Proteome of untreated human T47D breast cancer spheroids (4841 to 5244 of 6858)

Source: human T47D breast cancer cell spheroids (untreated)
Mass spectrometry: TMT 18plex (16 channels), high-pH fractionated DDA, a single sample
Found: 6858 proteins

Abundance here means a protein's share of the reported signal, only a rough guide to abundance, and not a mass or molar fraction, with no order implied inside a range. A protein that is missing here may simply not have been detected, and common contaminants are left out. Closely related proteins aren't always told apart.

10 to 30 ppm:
ABCB8
ABHD6
ACTN3
ADAM9
ADCK1
AFG2B
AFTPH
AGAP1
AGPAT4
AKAP1
AKAP10
AKAP11
ALG9
ANKRD40
AP3S2
AP4E1
APC
ARHGEF11
ARHGEF18
ARIH2
ARLN
ARSD
ASAP1
ATE1
ATP5ME
ATP7A
ATXN1
AVEN
BCL7B
BET1
BIRC5
BLOC1S3
BMP2K
BORCS6
BPGM
BRCC3
BRD2
BRPF3
BTRC
C1orf43
CAMK1D
CASZ1
CCDC127
CCDC85C
CCDC88C
CD99L2
CEMIP2
CENPC
CHAF1A
CHD6
CHKB
CHLSN
CISD3
CLNS1A
CNOT7
COA4
CRBN
CUL7
DAPK3
DCLK1
DCP2
DDX28
DDX60
DHX32
DIP2C
DNAJC25
DNTTIP1
DOHH
DR1
DYNLRB1
DYRK1B
E4F1
ELL
ENOSF1
EPHA3
ETV6
EVI5
FADS2
FAM210A
FAM32A
FAM3A
FBLN1
FBXO4
FBXO45
FHIP1B
FMNL2
FRG1
GAB2
GFM2
GGA3
GGNBP2
GINS3
GINS4
GNPTAB
GORASP1
GPN1
GRIP1
GSTCD
GSTM4
GTPBP3
GTPBP6
H2BC26
HAUS1
HAUS3
HCFC2
HDDC3
HEXIM2
HFE
HPS5
HPSE
HSPG2
IBA57
IFT140
IFT56
IMPA2
INTS11
INTS2
IRF2BP1
IRF9
ISCA1
JUNB
KANK2
KANSL1
KDELR2
KDM1B
KDM4A
KIF16B
LDB1
LGALSL
LMBRD2
LPCAT2
LPGAT1
LRIF1
MAGED1
MAP3K7
MARK3
MAX
MB
MCAT
MCEE
MCRS1
MED4
MED7
METTL26
METTL5
MISP
MOB3A
MON1B
MRPL32
MRPL33
MRS2
MSRB2
MTFP1
MTMR2
MTNAP1
MTO1
NADK
NADSYN1
NAPRT
NCDN
NDUFB8
NDUFC1
NHLRC3
NMT2
NSD2
NTAQ1
NUBPL
NUDCD2
NUP42
ORAI1
PAGR1
PECR
PFDN5
PHACTR4
PHC3
PHKA1
PHKA2
PLCB4
PLD6
PLSCR3
POMT1
PPP1R12C
PPP1R16A
PPP1R37
PRKACB
PROSER2
PTPN14
PTPN9
PYROXD1
Q6ZSR9, Uncharacterized protein FLJ45252
QRSL1
RAB11A
RAB30
RABEPK
RAD17
RAPGEF6
RAPGEFL1
RARA
RASA2
RBKS
RBM7
RDH16
RFX5
RHBDF1
RHPN2
RIOK2
RNASEH2B
RNF167
ROBO1
ROR2
RPL36AL
RPS6KA4
RPUSD2
RRP36
RSBN1L
RUBCN
RUNX3
SAAL1
SC5D
SCLT1
SDHAF4
SEPTIN6
SLC17A5
SLC20A2
SLC25A32
SLC35A2
SLC9A6
SMAD1
SMAD2
SMIM7
SMYD3
SPANXC
SPG11
SPNS1
SRBD1
SRD5A3
SRFBP1
SRP19
SRR
STBD1
STC2
STK39
SULF2
SUSD2
SYF2
TAF10
TAF9
TAPT1
TASOR2
TBC1D10A
TBC1D22A
TBC1D2B
TBCEL
TCEAL1
TFAP2C
TFCP2
TGFB1I1
THSD4
THTPA
TIA1
TIMM22
TMCC3
TMEM115
TMEM160
TMX4
TNFAIP8
TOP3B
TRAPPC12
TRIM27
TRPV5
TTC7A
TTF2
UBB
UBE2F
UGGT2
USP25
VIPR1
VPS37B
VPS37C
WIPI2
YIPF4
ZBTB14
ZC3H7B
ZER1
ZKSCAN1
ZNF330
ZNF346
ZNF592

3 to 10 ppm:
ADPGK
AIFM2
AKT1S1
AMOTL2
ANAPC10
ARB2A
ARG2
ARHGEF28
ARL2BP
B3GALT6
BAHD1
BCAS1
BLZF1
BNIPL
C19orf25
C9orf72
CDC34
CDK19
CELSR1
CENPU
CEP350
CEP85
CHKA
CHM
CHPF2
COX7A2
CSAD
CTNNAL1
CWC25
DDHD2
DDX51
DERL2
DIAPH2
DIPK2A
DNAJC16
DNASE1L1
EBAG9
ENSEMBL:ENSBTAP00000025008, (Bos taurus) hypothetical protein
ESPN
EZH2
FAM169A
FBXL12
FN3K
GALT
GEMIN6
GPR108
GPRIN1
GRK6
GTPBP10
HDDC2
IL1RAP
MAN2A2
MECR
MED11
MID1IP1
MIEF2
MIER1
MTMR14
NANP
NBEAL1
NCKIPSD
NDUFB7
NFKBIB
NPDC1
NRF1
NT5C3B
NUDT18
NXN
PARP12
PHF1
PIGQ
PIP4P1
POGK
POGLUT2
POLR2F
PTCD2
RAB11FIP4
RAB23
RAB40C
RAD18
RBBP8
RBM33
RDH13
RPAP2
RPP40
SCLY
SELENOF
SELENOT
SENP1
SIRT5
SLBP
SLC35A1
SLC43A3
SOS1
SUZ12
THADA
TMEM38B
TMSB4X
TNIP1
TOMM5
TOR3A
TRIM67
TRIQK
TSC22D1
TSSC4
TUFT1
UBR3
UHRF2
UNC119
UROD
USP27X
USP6NL
WDR59
WDR81
WDTC1
ZGPAT